== USP6NL (USP6 N-terminal-like protein), Homo sapiens ==

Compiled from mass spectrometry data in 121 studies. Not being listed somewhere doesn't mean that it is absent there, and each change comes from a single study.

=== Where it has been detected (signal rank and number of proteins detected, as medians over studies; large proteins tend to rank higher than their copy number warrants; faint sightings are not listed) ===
• iPSC-derived retinal pigment epithelium	no. 1300 of 7600 (1 study)
• lung endothelial cells	no. 2100 of 8500 (1 study)
• liver endothelial cells	no. 2100 of 8400 (1 study)
• transplanted colon organoids	no. 1900 of 6700 (1 study)
• EBC-1 cells	no. 2000 of 7100 (1 study)
• kidney endothelial cells	no. 2200 of 8500 (1 study)
• colorectal tumor	no. 2400 of 10000 (1 study)
• aortic endothelial cells	no. 2300 of 8600 (1 study)
• IMR-90 cells	no. 2200 of 7500 (1 study)
• hepatocytes	no. 1900 of 5200 (2 studies, 1000 to 2700)
• brain endothelial cells	no. 2500 of 8500 (1 study)
• cardiac endothelial cells	no. 2500 of 8400 (1 study)
• Ishikawa cells	no. 2400 of 6800 (1 study)
• blood	no. 1700 of 3400 (1 study)
• organotypic epidermis	no. 2500 of 6700 (1 study)
• blood outgrowth endothelial cells	no. 2800 of 8300 (1 study)
• esophagus	no. 2500 of 6000 (1 study)
• Ramos cells	no. 2800 of 6800 (1 study)
• LS1034 cells	no. 3000 of 7900 (1 study)
• HPAC cells	no. 2900 of 6100 (1 study)
• thoracic aorta	no. 3100 of 6800 (1 study)
• bronchial epithelial cells (Homo sapiens with Severe acute respiratory syndrome coronavirus 2)	no. 2900 of 5400 (1 study)
• bronchial epithelial cells (Homo sapiens with Severe acute respiratory syndrome-related coronavirus)	no. 2900 of 5400 (1 study)
• D283 Med cells	no. 4000 of 9600 (1 study)
• LS180 cells	no. 4400 of 11000 (1 study)
• OCI-Ly1 cells	no. 3800 of 7900 (1 study)
• articular chondrocytes	no. 3700 of 7200 (1 study)
• HUVEC	no. 4200 of 8900 (2 studies, 2200 to 6200)
• prostate cancer organoids	no. 3800 of 7100 (1 study)
• U2OS cells	no. 4000 of 7400 (5 studies, 3000 to 6100)
• colon organoids	no. 4000 of 7500 (1 study)
• ovarian clear cell carcinoma cells	no. 3600 of 6100 (1 study)
• MCF7 cells	no. 4100 of 7400 (4 studies, 1400 to 5300)
• cancer cell lines	no. 3800 of 6600 (1 study)
• VL-17A cells	no. 3800 of 6100 (1 study)
• colorectal cancer organoids	no. 3900 of 6200 (1 study)
• LM3 cells	no. 3600 of 5300 (1 study)
• HepG2 cells	no. 4400 of 7800 (3 studies, 170 to 6100)
• bronchial epithelial cells	no. 3700 of 5500 (1 study)
• liver spheroids	no. 3900 of 5900 (1 study)
• lentoid bodies	no. 4800 of 8700 (1 study)
• enteroids	no. 4100 of 6300 (1 study)
• DLD-1 cells	no. 5100 of 9300 (2 studies, 4300 to 5900)
• endothelial colony forming cells	no. 4800 of 8300 (1 study)
• KYSE-270 cells	no. 4800 of 8300 (1 study)
• sperm	no. 4400 of 6800 (2 studies, 3300 to 5500)
• ovarian tumor	no. 4300 of 6400 (1 study)
• ARPE-19 cells	no. 5000 of 8300 (1 study)
• valve interstitial cells	no. 4800 of 7600 (1 study)
• SH-SY5Y cells	no. 5300 of 9400 (3 studies, 4800 to 5400)
• MCF7 and T47D cells	no. 4700 of 7400 (1 study)
• mesenchymal stem cells	no. 4600 of 6800 (1 study)
• HCT116 cells	no. 5100 of 8300 (5 studies, 2700 to 6000)
• BT-20 cells	no. 5000 of 8100 (1 study)
• cancer-associated fibroblasts	no. 4600 of 6700 (2 studies, 4300 to 4900)
• A431 cells	no. 5000 of 8000 (2 studies, 4700 to 5300)
• HaCaT cells	no. 5300 of 9000 (2 studies, 5300 to 5400)
• Huh7 cells (Homo sapiens with Severe acute respiratory syndrome coronavirus 2)	no. 4900 of 7600 (1 study)
• A549 cells	no. 5100 of 8200 (3 studies, 4800 to 6500)
• MFM223 and MDA-MB-231 cells	no. 4700 of 6900 (1 study)
• iPSC-derived neural cells	no. 5200 of 8300 (1 study)
• Calu-3 cells (Homo sapiens with Severe acute respiratory syndrome coronavirus 2)	no. 4900 of 7400 (1 study)
• Mast97 cells	no. 5400 of 8700 (1 study)
• Jurkat cells	no. 5100 of 7700 (1 study)
• Caco-2 cells (Homo sapiens with Severe acute respiratory syndrome coronavirus 2)	no. 5000 of 7400 (1 study)
• embryoid bodies	no. 5500 of 9000 (1 study)
• skin organoid epidermis	no. 4900 of 7100 (1 study)
• BLM cells	no. 5100 of 7700 (1 study)
• A549 cells (Homo sapiens with Influenza A virus)	no. 5400 of 8600 (1 study)
• Caco-2 cells	no. 5000 of 7400 (1 study)
• Calu-3 cells	no. 5000 of 7400 (1 study)
• 293T cells (Homo sapiens with Severe acute respiratory syndrome coronavirus 2)	no. 5100 of 7600 (1 study)
• 293T cells	no. 5100 of 7600 (1 study)
• gastric cancer cell lines	no. 5100 of 7500 (1 study)
• BT-549 cells	no. 5100 of 7500 (1 study)
• Huh7 cells	no. 5800 of 9200 (2 studies, 5000 to 6500)
• HEK293 cells	no. 5400 of 8100 (3 studies, 5100 to 5400)
• KCNR cells	no. 5700 of 8700 (1 study)
• SK-MEL-2 cells	no. 5500 of 8000 (1 study)
• MDA-MB-468 cells	no. 6500 of 11000 (1 study)
• embryonic stem cells	no. 5900 of 9000 (1 study)
• MAST109 cells	no. 6000 of 8700 (1 study)
• foreskin fibroblasts	no. 6100 of 9000 (1 study)
• 1321N1 cells	no. 6700 of 11000 (1 study)
• iPSC-derived cardiomyocytes	no. 6800 of 11000 (1 study)
• prostate cancer cells	no. 6500 of 9600 (1 study)
• MDA-MB-231 cells	no. 6400 of 9400 (3 studies, 5800 to 6500)

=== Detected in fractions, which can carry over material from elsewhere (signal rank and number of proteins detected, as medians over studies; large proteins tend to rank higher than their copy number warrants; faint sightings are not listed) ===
• glioblastoma cells, mitochondria-associated membranes	no. 1800 of 7500 (1 study)
• A549 cells, early endosomes (Homo sapiens with Influenza A virus)	no. 2100 of 7400 (1 study)

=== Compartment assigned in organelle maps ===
• plasma membrane (UniProt gives Golgi and cytoplasmic vesicle)	U2OS cells, NCI-H322 cells, HEK293 cells, A549 cells

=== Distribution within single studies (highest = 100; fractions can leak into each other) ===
• HCC70 cells 100, BT-549 cells 86, HCC1187 cells 82, SK-BR-3 cells 69, down to LCC2 cells 48
• SUM185PE cells 100, BT-549 cells 57, HCC2157 cells 46, HCC1599 cells 44, down to MDA-MB-231 cells 34
• HPAC cells 100, PANC-1 cells 12, Panc 10.05 cells 8, MIA PaCa-2 cells 7, down to SW1990 cells 2

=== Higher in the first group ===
• term vs second trimester gestation, in extracellular vesicles isolated from human amniotic fluid: 1.9x (n=6)
• DZNep vs vehicle, mock-infected, in primary normal human bronchial epithelial cells (NHBE) grown in culture: 1.6x (n=6)
• SARS-CoV infection vs mock, both vehicle-treated, in primary normal human bronchial epithelial cells (NHBE) grown in culture: 1.9x (n=6)
• SARS-CoV-2 infection vs mock, both vehicle-treated, in primary normal human bronchial epithelial cells (NHBE) grown in culture: 1.9x (n=6)
• embryoid body differentiation vs undifferentiated stem cells, in embryoid bodies differentiated from human HS980 embryonic stem cells vs human HS980 embryonic stem cells: 1.7x (n=3)
• TSPAN2 overexpression vs CD63 overexpression, in extracellular vesicles from human HEK-293T cells: 1.5x (n=3)
• day 4 vs day 0 of neuronal differentiation, in H9 human embryonic stem cells differentiating into induced neurons by NGN2 induction: 1.5x (n=2)
• day 6 vs day 0 of neuronal differentiation, in H9 human embryonic stem cells differentiating into induced neurons by NGN2 induction: 1.5x (n=2)

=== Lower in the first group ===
• adrenocortical tumour vs normal adrenal tissue, in adrenal gland tissue from children: 1.8x (n=32)
• BRG1 knockout after 8 months vs early time point, in human HCT116 colorectal cancer cells: 1.7x (n=2)
• auxin-induced UPF1 depletion (24 h) vs DMSO, in human HCT116 cells with auxin-inducible degron-tagged UPF1: 1.7x (n=4)
• hypoxia (1% O2, 1 week) vs normoxia (21% O2), in human HEK293 wild-type cells: 2x (n=3)
• doxycycline-induced SPG7 E409Q vs uninduced (DMSO), in human HEK cells with inducible His-tagged SPG7: 2.2x (n=5)
• MG132 vs DMSO in cysteine-free medium, in human HEK293T cells: 1.9x (n=4)
• hydrogen peroxide (2 h, lysed 24 h later) vs untreated, in proliferative early-passage human IMR90 lung fibroblasts: 1.5x (n=3)
• day 7 of neuronal induction vs undifferentiated iPSCs, in human iPSC-derived cells carrying doxycycline-inducible NGN2, cultured feeder-free: 2.7x (n=3)
• day 14 of neuronal induction vs undifferentiated iPSCs, in human iPSC-derived cells carrying doxycycline-inducible NGN2, cultured feeder-free: 2.5x (n=3)
• JC polyomavirus infection (day 21) vs mock infection, in small extracellular vesicles from the supernatant of human iPSC-derived astrocytes: 1.8x (n=4)
• JC polyomavirus infection (day 28) vs mock infection, in small extracellular vesicles from the supernatant of human iPSC-derived astrocytes: 1.7x (n=4)
• passage 0 vs day 17 of differentiation, in human induced pluripotent stem cells differentiated into keratinocytes in culture: 1.7x (n=5)
• day 7 of neuronal differentiation vs undifferentiated iPSCs, in human KOLF2.1J iPSCs differentiated into neurons in culture: 4.5x (n=5)
• day 10 of neuronal differentiation vs undifferentiated iPSCs, in human KOLF2.1J iPSCs differentiated into neurons in culture: 400x (n=5)
• day 21 of neuronal differentiation vs undifferentiated iPSCs, in human KOLF2.1J iPSCs differentiated into neurons in culture: 12x (n=5)
• compound T (48 h) vs DMSO, in human LNCaP cells: 1.7x (n=3)
• doxycycline-induced CDS2 knockout vs DMSO vehicle, in human OMM2.5 uveal melanoma cells expressing Cas9 with a doxycycline-inducible CDS2 sgRNA: 1.7x (n=3)
• 10 µM TBBPA vs DMSO (8 days), in in vitro differentiated human SGBS adipocytes: 1.9x (n=4)
• FT671 vs DMSO, undifferentiated, in human SH-SY5Y neuroblastoma cells: 3.4x (n=3)
• H2O2 (20 min) vs untreated, in chromatin fraction of human U2OS cells: 1.8x (n=4)
• H2O2 (60 min) vs untreated, in chromatin fraction of human U2OS cells: 3.6x (n=4)

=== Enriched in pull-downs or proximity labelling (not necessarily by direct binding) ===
• CAR-BirA BioID vs control construct, in streptavidin pull-downs from human 16HBE bronchial epithelial cells: quantified only in CAR-BirA (n=4)
• CD9-TurboID vs cytosolic TurboID, 240 min biotin, in streptavidin pull-downs of biotinylated proteins from CD9-knockout human A549 lung epithelial cells: quantified only in CD9 uninfected 240 min (n=3)
• Kir2.1 wild-type BioID vs transmembrane control BioID, in BirA*-FLAG bait BioID streptavidin pull-downs from human Flp-In T-REx 293 cells: quantified only in Kir2.1 WT (n=3)
• Kir2.1 Δ314-315 mutant BioID vs transmembrane control BioID, in BirA*-FLAG bait BioID streptavidin pull-downs from human Flp-In T-REx 293 cells: quantified only in Kir2.1 mutant (n=3)
• EPHB6-BirA*-FLAG pull-down vs YFP-BirA*-FLAG control, in streptavidin pull-downs from human Flp-In T-REx HEK293 cells expressing BirA* fusion proteins, treated with tetracycline and biotin: 12x (n=3)
• LYN-miniTurbo pull-down vs GFP-miniTurbo, both DMSO, in streptavidin pull-downs of miniTurbo proximity labelling in human Flp-In T-REx 293 cells: 9.9x (n=3)
• miniTurbo-CSNK1G1 (30 min biotin) vs miniTurbo-V5 alone (60 min biotin), in streptavidin pull-downs from human HEK293T cells: quantified only in CK1γ1 bait (n=3)
• EPHA2-BirA*-FLAG BioID vs YFP-BirA*-FLAG control, in streptavidin pull-downs from human HEK293 T-REx cells expressing BirA*-FLAG fusions, induced with tetracycline and treated with biotin: 11x (n=3)
• BirA-alpha-catenin pull-down vs BirA empty vector, in streptavidin pull-downs from human HLF hepatocellular carcinoma cells expressing doxycycline-induced BirA-tagged proteins: quantified only in BirA-CTNNA1 (n=3)
• Kv1.3-TurboID fusion pull-down vs non-TurboID control pull-down, in streptavidin pull-downs of biotinylated proteins from human Jurkat T cells: quantified only in Kv1.3-TurboID (n=3)
• MFN2 pull-down vs IgG control pull-down, in wild-type cells, in anti-MFN2 immunoprecipitations from human MShef11 embryonic stem cells vs anti-IgG control immunoprecipitations from human MShef11 embryonic stem cells: quantified only in WT MFN2 IP (n=3)
• RPA70 pull-down vs IgG control, in anti-RPA70 immunoprecipitates from FACS-sorted G1-phase human U-2 OS FUCCI cells vs anti-IgG control immunoprecipitates from FACS-sorted G1-phase human U-2 OS FUCCI cells: quantified only in RPA70 IP (n=4)
• MCL1 pull-down vs control IgG, in control siRNA cells, in immunoprecipitates from human U2OS cells: quantified only in MCL1 IP, control siRNA (n=3)
• MCL1 pull-down vs control IgG, in HUWE1 siRNA cells, in immunoprecipitates from human U2OS cells: quantified only in MCL1 IP, HUWE1 knockdown (n=3)

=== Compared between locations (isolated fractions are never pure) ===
• late vs early endosomes, infected without amphotericin B, in Homo sapiens A549 cells: 2.1x lower (n=3)
• nucleus vs cytosol, in human neural stem cells: 1.6x higher (n=4)

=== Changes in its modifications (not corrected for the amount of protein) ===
• S391 phosphorylation (Q92738): 10% serum (10 min) vs untreated, in human DLD-1 cells: 2.2x lower (n=4)
• S391 phosphorylation (Q92738): 10% serum (10 min) vs untreated, in human HaCaT cells: 11x lower (n=4)
• S391 phosphorylation (Q92738): Salmonella infection (30 min) vs uninfected, in human HCT116 cells: 2.9x lower (n=3)
• S391 phosphorylation (Q92738): Salmonella infection for 2 h vs 30 min, in human HCT116 cells: 1.8x higher (n=3)
• S391 phosphorylation (Q92738): 14H SGK inhibitor vs DMSO, both with IGF1, in human HEK293 cells: 1.8x lower (n=3)
• S391 phosphorylation (Q92738): 10% serum (10 min) vs untreated, in human ML-1 cells: 7.2x lower (n=4)
• S396 phosphorylation (Q92738): 10% serum (10 min) vs untreated, in human cardiac myocytes (HCM) in culture: 2.7x lower (n=4)
• S396 phosphorylation (Q92738): 10% serum (10 min) vs untreated, in human DLD-1 cells: 1.5x lower (n=4)
• S396 phosphorylation (Q92738): MRTX1257 (72 h) vs DMSO, in human NCI-H358 lung cancer cells: 1.7x higher (n=4)
• S396 phosphorylation (Q92738): 10% serum (10 min) vs untreated, in human HaCaT cells: 7.9x lower (n=4)
• S396 phosphorylation (Q92738): Salmonella infection (30 min) vs uninfected, in human HCT116 cells: 3x lower (n=3)
• S396 phosphorylation (Q92738): Salmonella infection for 2 h vs 30 min, in human HCT116 cells: 2.1x higher (n=3)
• S396 phosphorylation (Q92738): 14H SGK inhibitor vs DMSO, both with IGF1, in human HEK293 cells: 1.8x lower (n=3)
• S396 phosphorylation (Q92738): 10% serum (10 min) vs untreated, in human MIA PaCa-2 cells: 2.8x lower (n=4)
• S396 phosphorylation (Q92738): 10% serum (10 min) vs untreated, in human ML-1 cells: 2.5x lower (n=4)
• S396 phosphorylation (Q92738): DYRK1B-SFB overexpression (doxycycline, 36 h) vs DYRK1B control line, in human RPE1 epithelial cells: 1.7x higher (n=2)
• S396 phosphorylation (Q92738): 4 days vs 0 min of differentiation, in human pluripotent stem cells differentiating into cerebral organoids: 1.3x higher (n=4)
• S396 phosphorylation (Q92738): 8 days vs 0 min of differentiation, in human pluripotent stem cells differentiating into cerebral organoids: 1.4x higher (n=4)
• S405 phosphorylation (Q92738): 30 min anti-IgM stimulation vs unstimulated, both with DMSO solvent, in human BL-2 Burkitt lymphoma cells: 2x higher (n=2)
• S405 phosphorylation (Q92738): 4 days vs 0 min of differentiation, in human pluripotent stem cells differentiating into cerebral organoids: 2.1x higher (n=4)
• S405 phosphorylation (Q92738): 8 days vs 0 min of differentiation, in human pluripotent stem cells differentiating into cerebral organoids: 3x higher (n=4)
• S415 phosphorylation (Q92738): vvDD-IL2 vaccinia virus infection vs mock, in human PANC-1 pancreatic carcinoma cells: 1.4x higher (n=4)
• S435 phosphorylation (Q92738): 30 min anti-IgM stimulation vs unstimulated, both with DMSO solvent, in human BL-2 Burkitt lymphoma cells: 1.3x higher (n=2)
• S435 phosphorylation (Q92738): MRTX1257 (72 h) vs DMSO, in human NCI-H358 lung cancer cells: 2x higher (n=4)
• S435 phosphorylation (Q92738): okadaic acid vs untreated, in human retinal pigment epithelial cells: 1.5x lower (n=3)
• S460 phosphorylation (Q92738): USP7 inhibitor (4 h) vs untreated, in human retinal pigment epithelial cells: 1.6x higher (n=2)
• S460 phosphorylation (Q92738): okadaic acid vs untreated, in human retinal pigment epithelial cells: 1.8x higher (n=3)
• S576 phosphorylation (Q92738): MRTX1257 (72 h) vs DMSO, in human NCI-H358 lung cancer cells: 1.7x higher (n=4)
• S576 phosphorylation (Q92738): MRTX1257 (24 h) vs DMSO, in human MIA PaCa-2 pancreatic cancer cells: 1.4x lower (n=4)
• S585 phosphorylation (Q92738): 10% serum (10 min) vs untreated, in human cardiac myocytes (HCM) in culture: 2.3x higher (n=4)
• S594 phosphorylation (Q92738): MRTX1257 (72 h) vs DMSO, in human NCI-H358 lung cancer cells: 1.6x higher (n=4)
• S595 phosphorylation (Q92738): MRTX1257 (72 h) vs DMSO, in human NCI-H358 lung cancer cells: 1.6x higher (n=4)
• S595 phosphorylation (Q92738): MRTX1257 (24 h) vs DMSO, in human MIA PaCa-2 pancreatic cancer cells: 1.4x lower (n=4)
• S642 phosphorylation (Q92738): MRTX1257 (72 h) vs DMSO, in human NCI-H358 lung cancer cells: 1.6x higher (n=4)
• S642 phosphorylation (Q92738): 10% serum (10 min) vs untreated, in human HaCaT cells: 1.9x lower (n=4)
• S642 phosphorylation (Q92738): 10% serum (10 min) vs untreated, in human MIA PaCa-2 cells: 1.7x lower (n=4)
• S659 phosphorylation (Q92738): HBSS starvation (1 h) vs fed DMEM, in human A549 cells: 2.1x lower (n=6)
• S659 phosphorylation (Q92738): 10% serum (10 min) vs untreated, in human cardiac myocytes (HCM) in culture: 4x lower (n=4)
• S659 phosphorylation (Q92738): 10% serum (10 min) vs untreated, in human DLD-1 cells: 2x lower (n=4)
• S680 phosphorylation (Q92738): 10% serum (10 min) vs untreated, in human HaCaT cells: 1.5x lower (n=4)
• S680 phosphorylation (Q92738): hypertonic shock for 5 min vs untreated control, in human WTC11 induced pluripotent stem cells in pluripotency medium: 4.9x lower (n=4)
• S714 phosphorylation (Q92738): Salmonella infection (30 min) vs uninfected, in human HCT116 cells: 1.7x lower (n=3)
• S716 phosphorylation (Q92738): MRTX1257 (72 h) vs DMSO, in human NCI-H358 lung cancer cells: 1.5x higher (n=4)
• S716 phosphorylation (Q92738): cisplatin for 24 h vs untreated, V5-CT45 cells, in human OVCAR5 ovarian cancer cells: quantified only in CT45 cisplatin 24h (n=4)
• S716 phosphorylation (Q92738): ZNF217 knockout vs wild type, in human RC-K8 lymphoma cell clones: 2.4x higher (n=4)
• S716 phosphorylation (Q92738): 4 days vs 0 min of differentiation, in human pluripotent stem cells differentiating into cerebral organoids: 1.4x higher (n=4)
• S716 phosphorylation (Q92738): 8 days vs 0 min of differentiation, in human pluripotent stem cells differentiating into cerebral organoids: 1.3x higher (n=4)
• S784 phosphorylation (Q92738): 10% serum (10 min) vs untreated, in human ML-1 cells: 1.7x higher (n=4)
• S784 phosphorylation (Q92738): vvDD-IL2 vaccinia virus infection vs mock, in human PANC-1 pancreatic carcinoma cells: 1.5x lower (n=4)
• T674 phosphorylation (Q92738): 10% serum (10 min) vs untreated, in human HepG2 cells: 17x higher (n=4)
• Y802 phosphorylation (Q92738): 10% serum (10 min) vs untreated, in human DLD-1 cells: 18x lower (n=4)